== lexA (LexA repressor) in Pseudomonas aeruginosa ==

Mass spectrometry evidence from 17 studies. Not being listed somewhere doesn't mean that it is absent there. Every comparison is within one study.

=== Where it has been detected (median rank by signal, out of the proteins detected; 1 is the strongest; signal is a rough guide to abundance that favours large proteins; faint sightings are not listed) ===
* cultured cells (Pseudomonas aeruginosa with Pseudomonas phage phiKZ) [rank 1100 of 3000 (2 studies, 890 to 1200)]
* cultured cells (Pseudomonas aeruginosa with Pseudomonas phage WCHPA-P1) [rank 1300 of 3400 (1 study)]
* cultured cells [rank 1300 of 2800 (15 studies, middle half 1000 to 1300)]

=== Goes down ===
* Pseudomonas aeruginosa clinical isolate LESB58 grown in cation-adjusted Mueller-Hinton broth; carbenicillin (4 h) vs untreated 4 h control: 2.1× (n=4)